# Proximity proteome of a methyl-CpG reader (MBD1 methyl-binding domain) in mouse embryonic stem cells

The methyl-CpG-binding domain of MBD1, which recognises methylated CpG dinucleotides in DNA, was fused to the biotin ligase BASU and stably expressed in mouse embryonic stem cells. Proteins near methylated DNA become biotinylated in living cells and were captured from nuclear lysates with streptavidin. The comparison is against nuclear BASU without a reader domain.

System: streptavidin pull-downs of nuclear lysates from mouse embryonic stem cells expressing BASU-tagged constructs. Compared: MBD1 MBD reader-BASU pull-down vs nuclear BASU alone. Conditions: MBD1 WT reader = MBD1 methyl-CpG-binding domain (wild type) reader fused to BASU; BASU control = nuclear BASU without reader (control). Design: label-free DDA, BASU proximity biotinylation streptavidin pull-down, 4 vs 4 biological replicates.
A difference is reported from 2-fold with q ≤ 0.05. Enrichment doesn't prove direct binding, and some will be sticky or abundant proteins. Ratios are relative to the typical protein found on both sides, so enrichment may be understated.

Of 553 proteins compared, 58 were enriched.

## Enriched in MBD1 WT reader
Gene name	Accession	Protein	Factor	Replicates agreeing	q
Orc1	Q9Z1N2	Origin recognition complex subunit 1	22-fold	4/4	0.0008
Incenp	Q9WU62	Inner centromere protein	16-fold	4/4	0.003
Trim24	Q64127	Transcription intermediary factor 1-alpha	11-fold	4/4	0.001
Znf518b	B2RRE4	Zinc finger protein 518B	7.1-fold	4/4	0.0002
Casz1	Q9CWL2	Zinc finger protein castor homolog 1	6.7-fold	4/4	0.0002
Smc1a	Q9CU62	Structural maintenance of chromosomes protein 1A	6.5-fold	4/4	0.0007
Shprh	Q7TPQ3	E3 ubiquitin-protein ligase SHPRH	5.3-fold	4/4	0.007
Ahdc1	Q6PAL7	Transcription factor Gibbin	4.9-fold	4/4	0.0008
LRWD1	Q8BUI3	Leucine-rich repeat and WD repeat-containing protein 1	4.8-fold	4/4	0.0002
Q6PHP4	Q6PHP4		4.3-fold	4/4	0.002
Baz1b	Q9Z277	Tyrosine-protein kinase BAZ1B	3.9-fold	4/4	0.0002
Kdm2a	P59997	Lysine-specific demethylase 2A	3.9-fold	4/4	0.0008
Pwwp3a	Q6DID5	PWWP domain-containing DNA repair factor 3A	3.8-fold	4/4	0.0008
Zfp292	Q9Z2U2	Zinc finger protein 292	3.8-fold	4/4	0.0006
Orc2	Q60862	Origin recognition complex subunit 2	3.7-fold	4/4	0.0002
Atrx	Q61687	Transcriptional regulator ATRX	3.4-fold	4/4	0.0002
Orc3	Q9JK30	Origin recognition complex subunit 3	3.3-fold	4/4	0.003
Jarid2	Q62315	Protein Jumonji	3.2-fold	4/4	0.0008
Wiz	O88286	Protein Wiz	3.1-fold	4/4	0.0001
Glyr1	Q922P9	Cytokine-like nuclear factor N-PAC	2.9-fold	4/4	0.02
Pias4	Q9JM05	E3 SUMO-protein ligase PIAS4	2.9-fold	4/4	0.01
Cdca5	Q9CPY3	Sororin	2.8-fold	4/4	0.001
Numa1	E9Q7G0	Nuclear mitotic apparatus protein 1	2.8-fold	4/4	0.0001
Smchd1	Q6P5D8	Structural maintenance of chromosomes flexible hinge domain-containing protein 1	2.7-fold	4/4	0.0002
Uhrf1	Q8VDF2	E3 ubiquitin-protein ligase UHRF1	2.7-fold	4/4	0.0002
Nsd1	O88491	Histone-lysine N-methyltransferase, H3 lysine-36 specific	2.7-fold	4/4	0.0002
Mki67	E9PVX6	Proliferation marker protein Ki-67	2.7-fold	4/4	0.001
Tpx2	A2APB8	Targeting protein for Xklp2	2.6-fold	4/4	0.003
Trip12	G5E870	E3 ubiquitin-protein ligase TRIP12	2.5-fold	4/4	0.002
Znf462	B1AWL2	Zinc finger protein 462	2.5-fold	4/4	0.01
Brd7	O88665	Bromodomain-containing protein 7	2.5-fold	4/4	0.004
Tmpo	Q61033	Lamina-associated polypeptide 2, isoforms alpha/zeta	2.4-fold	4/4	0.0002
Hells	Q60848	Lymphocyte-specific helicase	2.4-fold	4/4	0.0002
Kif22	Q3V300	Kinesin-like protein KIF22	2.4-fold	4/4	0.002
Sgo2a	Q7TSY8	Shugoshin 2A	2.3-fold	4/4	0.01
Zfp280b	Q505F4	Zinc finger protein 280B	2.3-fold	4/4	0.003
Pds5b	Q4VA53	Sister chromatid cohesion protein PDS5 homolog B	2.3-fold	4/4	0.004
Baz2a	Q91YE5	Bromodomain adjacent to zinc finger domain protein 2A	2.3-fold	4/4	0.003
Cmas	Q99KK2	N-acylneuraminate cytidylyltransferase	2.2-fold	4/4	0.004
Cdca2	Q14B71	Cell division cycle-associated protein 2	2.2-fold	4/4	0.0008
Dnmt1	P13864	DNA (cytosine-5)-methyltransferase 1	2.2-fold	4/4	0.0001
Top2b	Q64511	DNA topoisomerase 2-beta	2.2-fold	4/4	0.04
Bud31	Q6PGH1	Protein BUD31 homolog	2.1-fold	4/4	0.03
Psip1	Q99JF8	PC4 and SFRS1-interacting protein	2.1-fold	4/4	0.001
Pogz	Q8BZH4	Pogo transposable element with ZNF domain	2.1-fold	4/4	0.0008
Zfp384	E9Q1A5	Zinc finger protein 384	2.1-fold	3/3	0.05
Sall1	Q9ER74	Sal-like protein 1	2.1-fold	4/4	0.0008
Bbx	Q8VBW5	HMG box transcription factor BBX	2.1-fold	4/4	0.02
Kdm4c	Q8VCD7	Lysine-specific demethylase 4C	2.1-fold	4/4	0.002
Rbpj	P31266	Recombining binding protein suppressor of hairless	2.1-fold	4/4	0.004
Adnp2	Q8CHC8	Activity-dependent neuroprotector homeobox protein 2	2.1-fold	4/4	0.004
Atad5	Q4QY64	ATPase family AAA domain-containing protein 5	2-fold	4/4	0.003
Mideas	E9Q2I4	Mitotic deacetylase associated SANT domain protein	2-fold	4/4	0.001
Stag1	Q9D3E6	Cohesin subunit SA-1	2-fold	4/4	0.005
Rreb1	Q3UH06	Ras-responsive element-binding protein 1	2-fold	4/4	0.005
Zmynd8	A2A484	Zinc finger, MYND-type containing 8	2-fold	4/4	0.002

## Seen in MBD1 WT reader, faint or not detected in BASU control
Symbol	Accession	Name	Replicates detected
Mbd1	Q9Z2E2	Methyl-CpG-binding domain protein 1	4/4
Tead1	P30051	Transcriptional enhancer factor TEF-1	4/4

Many enriched proteins belong to heterochromatin and pericentric regions, including origin recognition complex subunits ORC1, ORC2 and ORC3 with LRWD1, ATRX, SMCHD1 and UHRF1, a maintenance DNA methylation factor. Chromosome passenger and cohesion proteins such as INCENP, SMC1A and sororin also rank high, in keeping with the dense DNA methylation of pericentric satellite repeats.